# Histone-binding protein RBBP4 (RBBP4), Homo sapiens (entries 1 to 281 of 1125)

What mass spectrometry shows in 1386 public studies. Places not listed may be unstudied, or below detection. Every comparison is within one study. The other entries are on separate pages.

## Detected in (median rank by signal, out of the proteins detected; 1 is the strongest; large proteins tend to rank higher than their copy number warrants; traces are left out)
- lung microvascular endothelial cells	#35 of 4600 (1 study)
- RS4;11 cells	#96 of 5800 (1 study)
- PL-21 cells	#96 of 5700 (1 study)
- KG-1a cells	#99 of 6000 (1 study)
- HSC-6 cells	#82 of 3200 (1 study)
- Mono-Mac-6 cells	#120 of 6000 (1 study)
- KARPAS-45 cells	#89 of 3400 (1 study)
- EOL-1 cells	#120 of 5900 (1 study)
- UT-7 cells	#120 of 5900 (1 study)
- MM6 cells	#130 of 5900 (1 study)
- ME-1 cells	#130 of 5800 (1 study)
- HEL92.1.7 cells	#130 of 5800 (1 study)
- COR-L24 cells	#160 of 8500 (1 study)
- NT2-D1 cells	#120 of 4800 (1 study)
- BeWo b30 cells	#110 of 4000 (1 study)
- thymus	#99 of 3100 (1 study)
- PLB-985 cells	#140 of 5900 (1 study)
- SKM-1 cells	#140 of 6000 (1 study)
- NCI-H660 cells	#180 of 9500 (1 study)
- peripheral blood AML blasts	#140 of 5500 (1 study)
- AMO-1 cells	#140 of 5300 (1 study)
- KG-1 cells	#160 of 6000 (1 study)
- SIG-M5 cells	#160 of 5800 (1 study)
- OCI-AML5 cells	#160 of 5900 (1 study)
- iPSC-derived midbrain progenitor cells	#180 of 6700 (1 study)
- Ewing sarcoma cells	#190 of 7300 (1 study)
- P12-ICHIKAWA cells	#130 of 3300 (1 study)
- IMR-90 cells	#190 of 7500 (1 study)
- LP-1 cells	#200 of 8100 (1 study)
- SU-DIPGXIII cells	#120 of 2600 (1 study)
- HUVEC-CS cells	#180 of 5900 (1 study)
- ALL-SIL cells	#130 of 3300 (1 study)
- AML blasts	#180 of 5800 (2 studies, 180 to 190)
- PEER cells	#150 of 3400 (1 study)
- CD34+ bone marrow cells	#160 of 4100 (1 study)
- 1411H cells	#120 of 2100 (1 study)
- WaGa cells (Homo sapiens with Merkel cell polyomavirus)	#170 of 4200 (1 study)
- HSB-2 cells	#150 of 3300 (1 study)
- diffuse intrinsic pontine glioma cells	#140 of 2600 (1 study)
- pluripotent stem cell-derived neurons	#180 of 4100 (1 study)
- OPM-2 cells	#250 of 8100 (1 study)
- HEK293 Flp-In cells	#260 of 8400 (1 study)
- SD-1 cells	#210 of 5700 (1 study)
- HD-MB03 cells	#190 of 4300 (2 studies, 150 to 220)
- acute myeloid leukemia cells	#190 of 4300 (1 study)
- 451Lu cells	#190 of 4000 (1 study)
- IMR-32 cells	#170 of 3200 (1 study)
- SK-N-BE(2) cells (Homo sapiens with Human alphaherpesvirus 3)	#230 of 5600 (1 study)
- MD55A3 cells	#280 of 7700 (1 study)
- Flp-In 293 cells	#280 of 7700 (1 study)
- tumor-associated macrophages	#210 of 4700 (2 studies, 180 to 250)
- SET-2 cells	#240 of 5900 (1 study)
- peripheral blood leukemia cells	#240 of 5600 (3 studies, 140 to 520)
- neural stem cell spheroids	#170 of 2600 (1 study)
- ML-2 cells	#250 of 5800 (1 study)
- SK-N-SH cells	#190 of 3300 (1 study)
- Mast97 cells	#310 of 8700 (1 study)
- hESC-derived organoids	#280 of 7200 (1 study)
- neural stem cells	#310 of 8400 (2 studies, 300 to 320)
- HEL cells	#250 of 5500 (1 study)
- Burkitt lymphoma tumor	#240 of 4900 (1 study)
- neural progenitor cells	#260 of 5700 (5 studies, 150 to 390)
- MAST109 cells	#330 of 8700 (1 study)
- CD4+ CAR-T cells	#250 of 5100 (1 study)
- MOLT-16 cells	#210 of 3400 (1 study)
- KYSE-270 cells	#320 of 8300 (1 study)
- LOUCY cells	#220 of 3600 (1 study)
- CCRF-CEM cells	#220 of 3600 (1 study)
- TT cells	#340 of 8100 (1 study)
- HL-60 cells	#250 of 4600 (6 studies, 140 to 410)
- K562 cells	#290 of 5900 (23 studies, middle half 210 to 500)
- MM.1S cells	#290 of 5900 (7 studies, 130 to 1400)
- CD8+ CAR-T cells	#300 of 6400 (1 study)
- iPSC-derived myoblasts	#290 of 5700 (1 study)
- activated CD4+ T cells	#220 of 3400 (1 study)
- induced regulatory T cells	#230 of 3500 (1 study)
- lentoid bodies	#360 of 8700 (1 study)
- KCNR cells	#360 of 8700 (1 study)
- A431/CCKBR cells	#230 of 3500 (1 study)
- HAP1 cells	#330 of 7000 (11 studies, middle half 290 to 1300)
- frontal lobe	#220 of 3000 (1 study)
- Jurkat cells	#280 of 5000 (18 studies, middle half 120 to 360)
- JeKo-1 cells	#300 of 5500 (1 study)
- SCaBER cells	#300 of 5400 (1 study)
- SUP-T1 cells	#210 of 2700 (2 studies, 100 to 320)
- brain organoids (Homo sapiens with Oropouche virus)	#290 of 5200 (1 study)
- neuroblastoma cells	#210 of 2700 (2 studies, 89 to 330)
- colon cancer cells	#320 of 6100 (1 study)
- MKL-1 cells (Homo sapiens with Merkel cell polyomavirus)	#260 of 3900 (1 study)
- OCI-AML3 cells	#280 of 4300 (3 studies, 140 to 700)
- mammary xenograft tumor (Homo sapiens with Mus musculus)	#380 of 8100 (1 study)
- patient-derived glioblastoma cells	#270 of 4100 (1 study)
- SEM cells	#380 of 8100 (1 study)
- iPSC-derived cardiac cells	#360 of 6800 (1 study)
- HGEK-16 gingival keratinocytes (Homo sapiens with Aggregatibacter aphrophilus)	#250 of 3300 (1 study)
- LUHMES cells	#300 of 4700 (2 studies, 270 to 330)
- telencephalic organoids	#340 of 5900 (1 study)
- NLF cells	#260 of 3600 (1 study)
- tumor pericytes	#330 of 5600 (1 study)
- stem cell-derived islets	#300 of 4700 (1 study)
- 143B cells	#300 of 4500 (1 study)
- umbilical cord blood	#210 of 2200 (1 study)
- iPSC-derived dopaminergic neurons	#420 of 8800 (1 study)
- LM3 cells	#330 of 5300 (1 study)
- HPB-ALL cells	#260 of 3200 (1 study)
- mobilized peripheral blood CD34+ cells	#410 of 8300 (1 study)
- NBL-S cells	#280 of 3900 (1 study)
- MOLM-13 cells	#320 of 4800 (4 studies, 160 to 450)
- leukemic stem/progenitor cells	#400 of 7800 (1 study)
- SF188 cells	#240 of 2800 (1 study)
- pancreatic cancer cell lines	#280 of 3500 (1 study)
- SK-MEL-239 cells	#320 of 4700 (1 study)
- lymphoma cell lines	#450 of 9100 (1 study)
- A2780 cells	#410 of 7300 (3 studies, 290 to 420)
- PeTa cells	#290 of 3700 (1 study)
- HGEK-16 gingival keratinocytes	#260 of 3100 (1 study)
- SK-N-SH cells (Homo sapiens with Japanese encephalitis virus)	#270 of 3200 (1 study)
- skeletal muscle organoids	#150 of 920 (1 study)
- U251 cells	#360 of 5400 (3 studies, 290 to 600)
- NT2 cells	#380 of 6100 (2 studies, 180 to 580)
- MO3.13 cells	#220 of 2000 (3 studies, 140 to 320)
- SK-N-SH cells (Homo sapiens with West Nile virus)	#280 of 3200 (1 study)
- CD4+ T cells	#350 of 5200 (4 studies, 170 to 740)
- ERα-CALUX cells	#340 of 4700 (1 study)
- BT40 cells	#340 of 4600 (1 study)
- Huh7 xenograft tumor (Homo sapiens with Mus musculus)	#330 of 4400 (1 study)
- SH-SY5Y cells	#420 of 7100 (16 studies, middle half 300 to 580)
- gingival epithelial cells	#170 of 1100 (1 study)
- CD34+ hematopoietic stem/progenitor cells	#420 of 7000 (1 study)
- HGEK-16 gingival keratinocytes (Homo sapiens with Aggregatibacter aphrophilus with Aggregatibacter actinomycetemcomitans)	#290 of 3300 (1 study)
- H4 cells	#360 of 5100 (1 study)
- H460 cells	#350 of 4800 (2 studies, 320 to 380)
- T-REx-293 cells	#420 of 7100 (2 studies, 250 to 600)
- HEK293T cells	#360 of 4900 (47 studies, middle half 270 to 610)
- cultured cancer cells	#470 of 8300 (1 study)
- HGEK-16 gingival keratinocytes (Homo sapiens with Aggregatibacter actinomycetemcomitans)	#300 of 3300 (1 study)
- SNU-387 cells	#410 of 6300 (2 studies, 340 to 480)
- SU.86.86 cells	#460 of 7900 (1 study)
- MOLT-4 cells	#390 of 5600 (2 studies, 250 to 530)
- MUTZ-3 cells	#340 of 4200 (1 study)
- D283 Med cells	#510 of 9600 (1 study)
- differentiated neural progenitor cells	#410 of 5900 (1 study)
- breast cell lines	#260 of 2300 (1 study)
- 2102Ep cells	#300 of 3200 (1 study)
- SK-N-BE(2)-C cells	#370 of 4700 (1 study)
- bone marrow	#340 of 3800 (2 studies, 310 to 360)
- EBC-1 cells	#380 of 5000 (2 studies, 110 to 660)
- kidney organoids	#340 of 3800 (2 studies, 130 to 550)
- intrahepatic cholangiocarcinoma cell lines	#280 of 2700 (1 study)
- HCT116 cells	#400 of 5100 (34 studies, middle half 280 to 670)
- Huh7 cells	#460 of 6900 (13 studies, middle half 340 to 960)
- K029A cells	#450 of 6600 (1 study)
- Kasumi-1 cells	#400 of 5000 (2 studies, 130 to 660)
- OVCAR-3 cells	#480 of 7300 (3 studies, 370 to 1000)
- SW48 cells	#320 of 3400 (1 study)
- NB4 cells	#390 of 4900 (2 studies, 130 to 660)
- H1975 cells	#310 of 3000 (1 study)
- BT-474 cells	#440 of 5800 (4 studies, 290 to 2400)
- LN-18 cells	#270 of 2300 (1 study)
- SCC-25 cells	#330 of 3300 (1 study)
- induced pluripotent stem cells	#480 of 7000 (20 studies, middle half 290 to 650)
- double-positive cells	#450 of 5800 (1 study)
- THP-1 cells	#400 of 4400 (20 studies, middle half 210 to 730)
- RH36 cells	#390 of 4300 (1 study)
- LS180 cells	#620 of 11000 (1 study)
- low-density neutrophils	#340 of 3200 (1 study)
- U2OS cells	#410 of 4700 (19 studies, middle half 240 to 600)
- CuFi-5 cells	#360 of 3700 (1 study)
- THP-1 cells (Homo sapiens with Semliki Forest virus)	#420 of 4900 (1 study)
- C-33 A cells	#220 of 1400 (1 study)
- bladder cancer cell lines	#420 of 4900 (1 study)
- memory T cells	#450 of 5500 (1 study)
- BE(2)-C cells	#450 of 5400 (2 studies, 100 to 790)
- A673 cells	#460 of 5900 (2 studies, 380 to 550)
- HEK293 cells	#440 of 5300 (52 studies, middle half 260 to 630)
- embryoid bodies	#520 of 7200 (1 study)
- trophectoderm-like cells	#560 of 8600 (1 study)
- WPMY-1 cells	#340 of 3100 (1 study)
- VCaP cells	#480 of 6300 (2 studies, 330 to 630)
- Merkel cell carcinoma xenograft tumor (Homo sapiens with Mus musculus)	#630 of 11000 (1 study)
- LGG275 astrocytoma cells	#450 of 5300 (1 study)
- Huh7 cells (Homo sapiens with Poliovirus)	#260 of 1800 (1 study)
- iPSC-derived astrocytes (Homo sapiens with JC polyomavirus)	#540 of 7600 (1 study)
- RKO cells	#450 of 5200 (9 studies, middle half 350 to 770)
- A431 cells	#500 of 6200 (4 studies, 130 to 1200)
- mammary epithelial and breast cancer cell lines	#420 of 4300 (1 study)
- Huh7 cells (Homo sapiens with Dengue virus)	#270 of 1800 (1 study)
- AC16 cells	#510 of 6500 (2 studies, 360 to 660)
- 92-1 cells	#340 of 2900 (1 study)
- pluripotent stem cells	#480 of 5600 (1 study)
- CD8+ T cell clones	#350 of 2800 (1 study)
- HK-2 cells	#440 of 4600 (2 studies, 430 to 460)
- Caki-1 cells	#340 of 2800 (2 studies, 330 to 350)
- peripheral blood leukocytes	#420 of 4100 (1 study)
- Ramos cells	#440 of 4500 (5 studies, 210 to 1500)
- OCI-AML2 cells	#480 of 5200 (2 studies, 130 to 830)
- naive T cells	#490 of 5400 (1 study)
- SiHa cells	#260 of 1400 (1 study)
- PNT1A cells	#500 of 5300 (1 study)
- SCC13 cells	#450 of 4400 (1 study)
- HepG2 cells	#520 of 5800 (21 studies, middle half 420 to 1100)
- NCI-H1650 cells	#400 of 3300 (1 study)
- cortical organoids	#480 of 4800 (5 studies, 220 to 2300)
- naive B cells	#390 of 3300 (2 studies, 390 to 400)
- MDA-MB-435 cells	#310 of 2000 (1 study)
- embryonic stem cells	#580 of 7100 (6 studies, 210 to 1400)
- iPSC-derived cardiomyocytes	#470 of 4600 (8 studies, middle half 380 to 1200)
- cerebral organoids	#500 of 5100 (8 studies, middle half 230 to 1600)
- neurons	#530 of 5800 (1 study)
- H441 cells	#610 of 7600 (3 studies, 380 to 810)
- A549-ACE2 cells (Homo sapiens with Severe acute respiratory syndrome coronavirus 2)	#530 of 5700 (3 studies, 160 to 1900)
- regulatory T cells	#390 of 3100 (1 study)
- dermal lymphatic endothelial cells	#490 of 4600 (1 study)
- Ewing sarcoma xenograft tumors (Homo sapiens with Mus musculus)	#540 of 5600 (1 study)
- PC-3 and PC-3M cells	#370 of 2600 (1 study)
- PSN1 cells	#680 of 8900 (1 study)
- cortical plate	#360 of 2600 (1 study)
- ACH-3P cells	#370 of 2600 (1 study)
- iPSC-derived cardiomyocyte differentiation culture	#480 of 4400 (1 study)
- AML cells	#550 of 5700 (3 studies, 220 to 830)
- RCC4 cells	#580 of 6300 (1 study)
- T-ALL cells	#500 of 4800 (2 studies, 200 to 810)
- pheochromocytoma cells	#440 of 3600 (1 study)
- iPS cells	#430 of 3400 (5 studies, 290 to 720)
- lymphoblastoid cells	#440 of 3600 (2 studies, 400 to 490)
- ECRF24 cells	#430 of 3300 (1 study)
- A549-ACE2 cells (Homo sapiens with Severe acute respiratory syndrome-related coronavirus)	#560 of 5700 (1 study)
- LX-2 cells	#640 of 7300 (2 studies, 420 to 850)
- ventricular zone	#380 of 2600 (1 study)
- ACHN cells	#440 of 3400 (1 study)
- lung adenocarcinoma cells	#640 of 7100 (2 studies, 500 to 770)
- SUIT-2 cells	#360 of 2300 (2 studies, 360 to 370)
- cultured adipocytes	#590 of 6000 (1 study)
- CD3+ T cells	#430 of 3100 (1 study)
- MDA-MB-468 cells	#580 of 5600 (5 studies, 410 to 1800)
- iPSC-derived neurons	#630 of 6800 (6 studies, 200 to 1200)
- RT-112 cells	#390 of 2600 (2 studies, 200 to 590)
- prostate cancer cells	#520 of 4500 (4 studies, 190 to 660)
- Hep3B2.1-7 cells	#630 of 6600 (1 study)
- SW620 cells	#560 of 5000 (6 studies, 180 to 1100)
- MV4-11 cells	#640 of 6300 (6 studies, 100 to 2500)
- medial ganglionic eminence	#220 of 760 (1 study)
- conventional CD4+ T cells	#440 of 3000 (1 study)
- H9 embryonic stem cells	#550 of 4600 (1 study)
- 1321N1 cells	#840 of 11000 (1 study)
- CD8+ T cells	#400 of 2400 (4 studies, 360 to 830)
- Huh1 cells	#630 of 5900 (2 studies, 340 to 910)
- lateral ganglionic eminence	#230 of 770 (1 study)
- chronic lymphocytic leukemia cells	#510 of 3800 (3 studies, 260 to 2400)
- U-87 MG cells	#710 of 7400 (3 studies, 680 to 3500)
- LN-229 cells	#440 of 2900 (1 study)
- blastocyst	#630 of 5800 (1 study)
- SK-MEL-28 cells	#700 of 7000 (2 studies, 670 to 720)
- cytotrophoblast progenitor cells	#450 of 2900 (1 study)
- RD cells	#730 of 7700 (2 studies, 300 to 1200)
- 293T cells	#610 of 5400 (2 studies, 200 to 1000)
- OMM2.3 cells	#480 of 3300 (1 study)
- RPMI-8226 cells	#580 of 4900 (3 studies, 530 to 1400)
- EA.hy926 cells	#750 of 7900 (2 studies, 450 to 1000)
- hematopoietic stem cells	#500 of 3500 (1 study)
- pancreatic stroma	#620 of 5300 (1 study)
- 22Rv1 cells	#610 of 5100 (8 studies, middle half 340 to 980)
- BPH1 cells	#340 of 1600 (1 study)
- RD cells (Homo sapiens with Enterovirus A71)	#440 of 2600 (1 study)
- T cells	#520 of 3700 (7 studies, 190 to 1300)
- TIG-3 cells	#700 of 6700 (1 study)
- naive pluripotent stem cells	#560 of 4300 (1 study)
- MNT-1 cells	#650 of 5800 (2 studies, 270 to 1000)
- aortic endothelial cells	#530 of 3700 (1 study)
- A549-ACE2 cells	#660 of 5700 (3 studies, 160 to 1800)
- neuroepithelial stem cells	#500 of 3200 (1 study)
- THP-1 cells (Homo sapiens with Mycobacterium marinum)	#480 of 3100 (1 study)
- Caki-2 cells	#500 of 3300 (1 study)
- MFM223 and MDA-MB-231 cells	#730 of 6900 (1 study)
- brainstem organoids	#480 of 3000 (1 study)
- Panc-1 cells	#640 of 5300 (9 studies, middle half 470 to 1200)
- GP2d cells	#700 of 6200 (1 study)
- UM-UC-3 cells	#570 of 4100 (2 studies, 510 to 630)
- iPSC-derived podocytes	#520 of 3400 (1 study)
- lung tumor	#620 of 4700 (5 studies, 560 to 880)
- Huh-7 Lunet cells	#470 of 2700 (1 study)